TMEM154, Transmembrane protein 154 in Homo sapiens

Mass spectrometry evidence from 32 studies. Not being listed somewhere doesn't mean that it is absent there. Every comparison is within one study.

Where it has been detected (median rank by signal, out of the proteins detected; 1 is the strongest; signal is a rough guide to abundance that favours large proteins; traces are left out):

- adipose tissue mast cells — rank 2000 of 3000 (1 study)
- N/TERT-1 keratinocytes — rank 3500 of 6900 (1 study)
- cholangiocytes — rank 4000 of 7500 (1 study)
- organotypic epidermis — rank 4100 of 6700 (1 study)
- fibroblasts — rank 5000 of 7600 (1 study)

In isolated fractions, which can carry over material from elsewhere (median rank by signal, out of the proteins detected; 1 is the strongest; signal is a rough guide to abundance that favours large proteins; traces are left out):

- plasma cells, cell surface — rank 240 of 3500 (1 study)
- BV-173 cells, cell surface — rank 330 of 2500 (1 study)
- HaCaT cells, cell surface — rank 270 of 1100 (1 study)
- BJAB cells, cell surface — rank 270 of 940 (1 study)
- MM.1S cells, cell surface — rank 670 of 2900 (1 study)
- EBV B lymphoblastoid cells, cell surface — rank 770 of 2700 (1 study)
- N/TERT keratinocytes, cell surface — rank 820 of 2800 (1 study)

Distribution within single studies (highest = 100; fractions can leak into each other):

- SUM149PT cells 100, HCC1143 cells 98, BT-20 cells 68, MCF7 cells 65, down to CAL-51 cells 31
- BV-173 cells cell surface 100, EBV B lymphoblastoid cells cell surface 40, KOPN-8 cells cell surface 18, SEM cells cell surface 5
- MHH-CALL-4 cells 100, COG-LL-394h cells 52, MN-60 cells 41, CCRF-SB cells 40, down to NALM-6 cells 4

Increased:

- human HFFF-TERT fibroblasts | MG132 (from 2 h after infection) vs no MG132, in vaccinia virus infection at 12 h | 1.4× (n=3)
- human HL-60 clone 15 cells | sodium butyrate (0.5 mM, 5 days) vs undifferentiated | 2.9× (n=4)
- human HL-60 clone 15 cells | sodium butyrate plus IL-5 (5 days) vs undifferentiated | 3.8× (n=4)
- human HT-1080 cells | NCGC-6782 (1 µM, 24 h) vs DMSO | 2.7× (n=4)
- human MDA-MB-231 breast cancer cells | palbociclib (7 days) vs DMSO, in serum-containing medium | 2× (n=2)
- human MDA-MB-231 breast cancer cells | palbociclib (7 days) vs DMSO, serum-free medium for the last 24 h | 1.3× (n=3)
- human RC-K8 lymphoma cell clones | ZNF217 knockout vs wild type | 1.8× (n=4)

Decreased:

- human HFFF-TERT fibroblasts, cell-surface glycoprotein enrichment | vaccinia virus infection (18 h) vs mock | 1.5× (n=2)
- laser-microdissected inner epidermis (excluding stratum corneum) of human skin biopsies | lesional vs non-lesional skin of psoriasis patients | 1.8× (n=8)
- early-stage non-small cell lung cancer tumours | large cell carcinoma vs adenocarcinoma | 1.3× (n=22)
- early-stage non-small cell lung cancer tumours | large cell neuroendocrine carcinoma vs adenocarcinoma | 1.5× (n=10)
- human LX-2 hepatic stellate cell line lysates | TGF-β1 vs untreated | 1.5× (n=6)
- human MOLM-14 acute myeloid leukemia cells | 100 nM crenolanib vs DMSO control | 2.1× (n=3)
- human MOLM-14 acute myeloid leukemia cells | crenolanib plus HPI-1 combination vs DMSO control | 1.3× (n=3)
- human NCI-H929 multiple myeloma cells | KANSL2 overexpression vs empty-vector control | 1.3× (n=4)

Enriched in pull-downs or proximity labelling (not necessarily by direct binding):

- streptavidin pull-downs of surface proximity-biotinylated proteins from human BLM melanoma cells | anti-PD-L1 proximity biotinylation pull-down vs IgG1 isotype control | 6.4× (n=3)
- streptavidin pull-downs from human HCT116 cells | PSMB4-tagged pull-down vs untagged wild-type control, not crosslinked | 2.8× (n=3)
- streptavidin pull-downs from in situ SDA-photo-crosslinked human HCT116 cells | biotin-tagged PSMB4 pull-down vs untagged wild-type control, both crosslinked | 2× (n=3)

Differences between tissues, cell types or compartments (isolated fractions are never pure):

- Homo sapiens CD4+ T cells | membrane/organelle fraction vs cytosol, resting cells | 2.8× higher (n=3)
- extracellular vesicles from conditioned medium of human Jurkat cells | 30,000 g pellet vs 10,000 g pellet | 2.8× higher (n=3)
- extracellular vesicles from conditioned medium of human Jurkat cells | 100,000 g pellet vs 10,000 g pellet | 5.1× higher (n=3)
- Homo sapiens cell surface | RS4;11 B-ALL cells vs EBV B lymphoblastoid cells | quantified only in EBV B cells (n=3)

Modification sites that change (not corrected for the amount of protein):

- S119 phosphorylation (A0A087WZ54): human skin-derived mast cells cultured from skin | SCF (8 min) vs untreated | 2.2× lower (n=3)
- S134 phosphorylation (A0A087WZ54): human skin-derived mast cells cultured from skin | SCF (8 min) vs untreated | 15× lower (n=3)
- S155 phosphorylation (Q6P9G4): human BL-2 Burkitt lymphoma cells | 30 min anti-IgM stimulation vs unstimulated, both with DMSO solvent | 1.5× lower (n=2)
- S155 phosphorylation (Q6P9G4): human HaCaT cells | 10% serum (10 min) vs untreated | 7.5× higher (n=4)
- S155 phosphorylation (Q6P9G4): human skin-derived mast cells cultured from skin | SCF (8 min) vs untreated | 3.9× lower (n=3)
- S155 phosphorylation (Q6P9G4): human skin-derived mast cells cultured from skin | SCF (30 min) vs untreated | 2.4× lower (n=3)
- S155 phosphorylation (Q6P9G4): human skin-derived mast cells cultured from foreskin tissue | SCF (8 min) vs untreated | 3.9× lower (n=3)
- S155 phosphorylation (Q6P9G4): human skin-derived mast cells cultured from foreskin tissue | SCF (30 min) vs untreated | 2.4× lower (n=3)
- S174 phosphorylation (Q6P9G4): human pancreatic ductal adenocarcinoma cells | copanlisib (24 h) vs vehicle control (24 h) | 2.1× higher (n=3)
- S174 phosphorylation (Q6P9G4): human pancreatic ductal adenocarcinoma cells | copanlisib plus subasumstat (24 h) vs vehicle control (24 h) | 2.6× higher (n=3)